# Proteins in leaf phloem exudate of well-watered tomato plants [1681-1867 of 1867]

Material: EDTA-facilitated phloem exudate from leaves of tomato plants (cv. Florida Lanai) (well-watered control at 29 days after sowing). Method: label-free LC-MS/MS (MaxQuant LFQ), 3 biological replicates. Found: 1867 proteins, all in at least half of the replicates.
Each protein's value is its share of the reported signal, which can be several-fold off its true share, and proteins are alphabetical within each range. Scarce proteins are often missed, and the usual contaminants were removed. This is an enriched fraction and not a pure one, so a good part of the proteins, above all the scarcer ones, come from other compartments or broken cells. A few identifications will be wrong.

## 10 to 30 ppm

| id | accession | protein |
| --- | --- | --- |
| A0A3Q7E8W2 | A0A3Q7E8W2 | Transferase, transferring glycosyl groups |
| A0A3Q7EI65 | A0A3Q7EI65 | Myosin motor domain-containing protein |
| A0A3Q7EJ96 | A0A3Q7EJ96 | Dynamin-related protein 1E |
| A0A3Q7EM39 | A0A3Q7EM39 | Serine/threonine-protein kinase BSK1-like TPR repeats domain-containing protein |
| A0A3Q7ERJ6 | A0A3Q7ERJ6 | Uncharacterized protein |
| A0A3Q7ESS4 | A0A3Q7ESS4 | Protein kinase domain-containing protein |
| A0A3Q7EYH9 | A0A3Q7EYH9 | Peptidase_S9 domain-containing protein |
| A0A3Q7F0Q0 | A0A3Q7F0Q0 | 2-oxoglutarate-dependent dioxygenase DAO |
| A0A3Q7F6L3 | A0A3Q7F6L3 | Phospholipase D alpha 1 |
| A0A3Q7F792 | A0A3Q7F792 | X8 domain-containing protein |
| A0A3Q7FAX1 | A0A3Q7FAX1 | UBIQUITIN_CONJUGAT_2 domain-containing protein |
| A0A3Q7FB67 | A0A3Q7FB67 | Uncharacterized protein |
| A0A3Q7FEW5 | A0A3Q7FEW5 | Synaptotagmin-1-like |
| A0A3Q7FFV1 | A0A3Q7FFV1 | GYF domain-containing protein |
| A0A3Q7FH64 | A0A3Q7FH64 | Amino_oxidase domain-containing protein |
| A0A3Q7FHG5 | A0A3Q7FHG5 | Low-temperature-induced 65 kDa protein |
| A0A3Q7FJ73 | A0A3Q7FJ73 | Uncharacterized protein |
| A0A3Q7FJI3 | A0A3Q7FJI3 | Fe2OG dioxygenase domain-containing protein |
| A0A3Q7FKX4 | A0A3Q7FKX4 | Glutamine amidotransferase type-2 domain-containing protein |
| A0A3Q7FQ90 | A0A3Q7FQ90 | RRM domain-containing protein |
| A0A3Q7FRD3 | A0A3Q7FRD3 | Uncharacterized protein |
| A0A3Q7FXK5 | A0A3Q7FXK5 | GRAM domain-containing protein |
| A0A3Q7FYB9 | A0A3Q7FYB9 | Homoserine kinase |
| A0A3Q7G9C8 | A0A3Q7G9C8 | Bacterial surface antigen (D15) domain-containing protein |
| A0A3Q7GIR8 | A0A3Q7GIR8 | Uncharacterized protein |
| A0A3Q7GJ82 | A0A3Q7GJ82 | Epithiospecifier protein |
| A0A3Q7GLC6 | A0A3Q7GLC6 | Methylenetetrahydrofolate reductase |
| A0A3Q7GY69 | A0A3Q7GY69 | RRM domain-containing protein |
| A0A3Q7GYF2 | A0A3Q7GYF2 | Nucleoside diphosphate kinase |
| A0A3Q7GZ09 | A0A3Q7GZ09 | Exocyst complex component SEC5 |
| A0A3Q7H1U9 | A0A3Q7H1U9 | Serine/threonine-protein phosphatase |
| A0A3Q7H324 | A0A3Q7H324 | CULLIN_2 domain-containing protein |
| A0A3Q7HB75 | A0A3Q7HB75 | NADH-cytochrome b5 reductase |
| A0A3Q7HIN5 | A0A3Q7HIN5 | Proteasome activator Blm10 middle HEAT repeats region domain-containing protein |
| A0A3Q7HNI8 | A0A3Q7HNI8 | DUF2012 domain-containing protein |
| A0A3Q7HV25 | A0A3Q7HV25 | trehalose-phosphatase |
| A0A3Q7HV69 | A0A3Q7HV69 | Uncharacterized protein |
| A0A3Q7HVF4 | A0A3Q7HVF4 | Glutaredoxin domain-containing protein |
| A0A3Q7HY03 | A0A3Q7HY03 | Large ribosomal subunit protein bL17c |
| A0A3Q7HY45 | A0A3Q7HY45 | 5-oxoprolinase |
| A0A3Q7HYW7 | A0A3Q7HYW7 | C2H2-type domain-containing protein |
| A0A3Q7HZ62 | A0A3Q7HZ62 | AB hydrolase-1 domain-containing protein |
| A0A3Q7I074 | A0A3Q7I074 | SCP domain-containing protein |
| A0A3Q7I915 | A0A3Q7I915 | Geraniol 10-hydroxylase |
| A0A3Q7IA88 | A0A3Q7IA88 | Cytochrome P450 |
| A0A3Q7IBE8 | A0A3Q7IBE8 | Lipase_GDSL domain-containing protein |
| A0A3Q7IJE5 | A0A3Q7IJE5 | NAC-A/B domain-containing protein |
| A0A3Q7IMC5 | A0A3Q7IMC5 | Serine/threonine protein phosphatase 2A regulatory subunit |
| A0A3Q7IP63 | A0A3Q7IP63 | UDP-glucuronate decarboxylase |
| A0A3Q7IQD1 | A0A3Q7IQD1 | Golgin candidate 6 |
| A0A3Q7IQE6 | A0A3Q7IQE6 | ACT domain-containing protein |
| A0A3Q7IUF3 | A0A3Q7IUF3 | Transmembrane 9 superfamily member |
| A0A3Q7IZX3 | A0A3Q7IZX3 | WPP domain-containing protein |
| A0A3Q7J162 | A0A3Q7J162 | Uncharacterized protein |
| A0A3Q7J5M8 | A0A3Q7J5M8 | Leucine-rich repeat-containing N-terminal plant-type domain-containing protein |
| A0A3Q7J5Z2 | A0A3Q7J5Z2 | CMP-2-keto-3-deoxyoctulosonic acid synthase |
| A0A3Q7J7R7 | A0A3Q7J7R7 | BSD domain-containing protein |
| A0A3Q7J9H2 | A0A3Q7J9H2 | Snakin-1 |
| A0A3Q7JFK3 | A0A3Q7JFK3 | Tr-type G domain-containing protein |
| A0A3Q7JGS9 | A0A3Q7JGS9 | Pulmonary surfactant-associated protein B |
| A0A3Q7JH22 | A0A3Q7JH22 | Amidase domain-containing protein |
| AS | A0A0G2SJG0 | Uncharacterized protein |
| FKBP20-1 | A0A3Q7GQY2 | Peptidylprolyl isomerase |
| hxk1 | Q8H0Q2 | Phosphotransferase |
| K4BY38 | K4BY38 | GCK domain-containing protein |
| K4LP77 | K4LP77 | AGO4B |
| ldh | Q96570 | L-lactate dehydrogenase |
| LeCDPK2 | E1CFU1 | Calcium dependent protein kinase |
| LOC101243898 | A0A3Q7H1D3 | Protein transport protein Sec61 subunit gamma |
| LOC101244100 | A0A3Q7IKM0 | Uncharacterized protein |
| LOC101244368 | A0A3Q7GBM3 | HTH La-type RNA-binding domain-containing protein |
| LOC101244470 | A0A3Q7FTT4 | Factor of DNA methylation 1-5/IDN2 domain-containing protein |
| LOC101244639 | A0A3Q7JPG0 | Large ribosomal subunit protein bL27c |
| LOC101244902 | A0A3Q7I723 | 40S ribosomal protein S15 |
| LOC101245045 | A0A3Q7GFE2 | Uncharacterized protein |
| LOC101245110 | A0A3Q7EWM0 | Coatomer subunit epsilon |
| LOC101245443 | A0A3Q7JF55 | Selenoprotein O |
| LOC101246378 | A0A3Q7I6V9 | Ureidoglycolate hydrolase |
| LOC101246397 | A0A3Q7ITC7 | Gamma-glutamylcyclotransferase |
| LOC101246731 | A0A3Q7HS86 | Lipase_GDSL domain-containing protein |
| LOC101247110 | A0A3Q7J9T5 | Methyltransf_11 domain-containing protein |
| LOC101247112 | A0A3Q7FMM0 | Protein GPR107 |
| LOC101247310 | A0A3Q7FYD2 | 40S ribosomal protein S26 |
| LOC101247324 | A0A3Q7GND4 | Isocitrate lyase |
| LOC101247371 | A0A3Q7IBN5 | Usp domain-containing protein |
| LOC101247825 | A0A3Q7GN27 | Dipeptidylpeptidase IV N-terminal domain-containing protein |
| LOC101247963 | A0A3Q7IA66 | SUI1 domain-containing protein |
| LOC101248036 | A0A3Q7IT40 | Pyruvate kinase |
| LOC101248061 | A0A3Q7FDY7 | Cytochrome c domain-containing protein |
| LOC101248113 | A0A3Q7GYY4 | PsbP domain-containing protein |
| LOC101248141 | A0A3Q7J3Q3 | malate dehydrogenase |
| LOC101248245 | A0A3Q7EUY7 | J domain-containing protein |
| LOC101248511 | A0A3Q7E8W8 | Enoyl-[acyl-carrier-protein] reductase [NADH], chloroplastic |
| LOC101248578 | A0A3Q7GIW3 | YTH domain-containing protein |
| LOC101248684 | A0A3Q7GR57 | tRNA-binding domain-containing protein |
| LOC101248714 | A0A3Q7EJS6 | MI domain-containing protein |
| LOC101248767 | A0A3Q7G459 | TENA_THI-4 domain-containing protein |
| LOC101248860 | A0A3Q7FTH5 | RanBD1 domain-containing protein |
| LOC101249179 | A0A3Q7H1D2 | FAS1 domain-containing protein |
| LOC101249736 | A0A3Q7HSV3 | TMF_TATA_bd domain-containing protein |
| LOC101250973 | A0A3Q7JBD6 | Uncharacterized protein |
| LOC101251498 | A0A3Q7ETL5 | CBS domain-containing protein |
| LOC101252457 | A0A3Q7IYX7 | xanthine dehydrogenase |
| LOC101252680 | A0A3Q7G6U9 | Methyltransferase |
| LOC101253149 | A0A3Q7ISI0 | Prohibitin |
| LOC101253792 | A0A3Q7H182 | Histone H2B |
| LOC101254050 | A0A3Q7F6B1 | Flavokinase domain-containing protein |
| LOC101254066 | A0A3Q7JA97 | 2,4-dienoyl-CoA reductase |
| LOC101254189 | A0A3Q7FY64 | Outer envelope pore protein 37, chloroplastic |
| LOC101254257 | A0A3Q7IR84 | Protein kinase domain-containing protein |
| LOC101255048 | A0A3Q7IN30 | zf-Tim10_DDP domain-containing protein |
| LOC101255504 | A0A3Q7H1V0 | RNA helicase |
| LOC101256162 | A0A3Q7J639 | SEC7 domain-containing protein |
| LOC101256428 | A0A3Q7EUE8 | PNP_UDP_1 domain-containing protein |
| LOC101256652 | A0A3Q7J3H2 | dolichyl-diphosphooligosaccharide--protein glycotransferase |
| LOC101257236 | A0A3Q7J1A8 | Cation_ATPase_N domain-containing protein |
| LOC101257368 | A0A3Q7GE36 | DUF1338 domain-containing protein |
| LOC101257915 | A0A3Q7FAG8 | PDZ domain-containing protein |
| LOC101258379 | A0A3Q7GTW7 | tRNA_edit domain-containing protein |
| LOC101258426 | A0A3Q7IQJ3 | Haloacid dehalogenase-like hydrolase domain-containing protein At4g39970 |
| LOC101259103 | A0A3Q7IPR4 | RRM domain-containing protein |
| LOC101259460 | A0A3Q7HGG5 | Obg-like ATPase 1 |
| LOC101259467 | A0A3Q7HPT6 | La protein 1 |
| LOC101259530 | A0A3Q7G1P3 | Anthranilate phosphoribosyltransferase |
| LOC101259922 | A0A3Q7FM19 | Clathrin heavy chain |
| LOC101260840 | A0A3Q7HAT5 | DOMON domain-containing protein |
| LOC101261090 | A0A3Q7FME1 | Pyrroline-5-carboxylate reductase |
| LOC101261344 | A0A3Q7HGM9 | Arf-GAP domain-containing protein |
| LOC101262229 | A0A3Q7ID18 | Probable 6-phosphogluconolactonase |
| LOC101262682 | A0A3Q7F049 | Fe2OG dioxygenase domain-containing protein |
| LOC101262955 | A0A3Q7F0U3 | AMP-binding domain-containing protein |
| LOC101262960 | A0A3Q7F8F1 | CTLH domain-containing protein |
| LOC101263468 | A0A3Q7EPB3 | Protein YIPF |
| LOC101263479 | A0A3Q7FDP2 | RRM domain-containing protein |
| LOC101264178 | A0A3Q7IZC5 | Protein TPLATE |
| LOC101264908 | A0A3Q7GMJ6 | alpha-1,2-Mannosidase |
| LOC101265030 | A0A3Q7HIS4 | anthranilate synthase |
| LOC101265426 | A0A3Q7FZA2 | Fe2OG dioxygenase domain-containing protein |
| LOC101265944 | A0A3Q7HJI6 | Prefoldin subunit 6 |
| LOC101266792 | A0A3Q7JP06 | Peptidase A1 domain-containing protein |
| LOC101266793 | A0A3Q7JPE6 | CN hydrolase domain-containing protein |
| LOC101266955 | A0A3Q7I640 | Eukaryotic translation initiation factor 3 subunit K |
| LOC101267153 | A0A3Q7HXG9 | Uncharacterized protein |
| LOC101268253 | A0A3Q7FKJ0 | Leucine-rich repeat-containing N-terminal plant-type domain-containing protein |
| LOC101268581 | A0A3Q7HSC9 | Tudor domain-containing protein |
| LOC543751 | A0A3Q7EV39 | Aminoacylase |
| LOC543993 | A0A3Q7I603 | Methylcrotonoyl-CoA carboxylase subunit alpha, mitochondrial |
| PHOT1 | A3EX92 | Uncharacterized protein |
| PHOT2 | A0A3Q7ENJ9 | Uncharacterized protein |
| rps11 | Q2MIF5 | Small ribosomal subunit protein uS11c |
| SP2G | A0A3Q7FRG4 | Protein SELF PRUNING 2G |
| TPS17 | G5CV52 | Terpene synthase 17 |
| UCP | Q8SA58 | Putative uncoupling protein |

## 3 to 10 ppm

| gene or accession | accession | protein |
| --- | --- | --- |
| A0A3Q7F8T6 | A0A3Q7F8T6 | Vacuolar protein sorting-associated protein 35 |
| A0A3Q7FN40 | A0A3Q7FN40 | AAA domain-containing protein |
| A0A3Q7FPM6 | A0A3Q7FPM6 | Protein kinase domain-containing protein |
| A0A3Q7FPW4 | A0A3Q7FPW4 | Glucose/Sorbosone dehydrogenase domain-containing protein |
| A0A3Q7FTP6 | A0A3Q7FTP6 | J domain-containing protein |
| A0A3Q7FTZ2 | A0A3Q7FTZ2 | RNA helicase |
| A0A3Q7GAE1 | A0A3Q7GAE1 | Uncharacterized protein |
| A0A3Q7GX60 | A0A3Q7GX60 | Geraniol 10-hydroxylase |
| A0A3Q7H063 | A0A3Q7H063 | Beta-glucosidase |
| A0A3Q7H2Y1 | A0A3Q7H2Y1 | Clu domain-containing protein |
| A0A3Q7H567 | A0A3Q7H567 | WD_REPEATS_REGION domain-containing protein |
| A0A3Q7HHQ9 | A0A3Q7HHQ9 | Foie-gras_1 domain-containing protein |
| A0A3Q7INR1 | A0A3Q7INR1 | Heme-binding-like protein At3g10130, chloroplastic |
| A0A3Q7IP85 | A0A3Q7IP85 | PPC domain-containing protein |
| A0A3Q7J120 | A0A3Q7J120 | Serine/threonine-protein phosphatase |
| A0A3Q7JMX3 | A0A3Q7JMX3 | LRRNT_2 domain-containing protein |
| ACI14 | Q3SC78 | ACI14 |
| LOC101245630 | A0A3Q7FV18 | Uncharacterized protein |
| LOC101247903 | A0A3Q7FP48 | Protein transport protein Sec61 subunit gamma |
| LOC101250902 | A0A3Q7H489 | Voltage-dependent anion-selective channel protein |
| LOC101251215 | A0A3Q7HZE0 | SRP54 domain-containing protein |
| LOC101253829 | A0A3Q7F2W9 | Alpha-N-acetylglucosaminidase |
| LOC101255027 | A0A3Q7I312 | HotDog ACOT-type domain-containing protein |
| LOC101255399 | A0A3Q7GQV0 | Hydrolase_4 domain-containing protein |
| LOC101255790 | K4BVV7 | WD_REPEATS_REGION domain-containing protein |
| LOC101258492 | A0A3Q7I850 | Alba domain-containing protein |
| LOC101265261 | A0A3Q7HKE6 | Protein MEMO1 |
| LOC101266888 | A0A3Q7INV3 | Translation initiation factor eIF2B subunit beta |
| LOC101267931 | A0A3Q7I643 | Histone H2A |
| MFP1 | P93203 | MAR-binding filament-like protein 1 |
| PKE1 | A0A3Q7GKF7 | Drought-related protein PKE1 |
| rps15 | Q2MI43 | Small ribosomal subunit protein uS15c |
| sitiens | E5L4Q7 | ABA aldehyde oxidase |

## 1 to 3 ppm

| id | protein name |
| --- | --- |
| A0A3Q7GYD9 | Ribosomal_L7Ae domain-containing protein |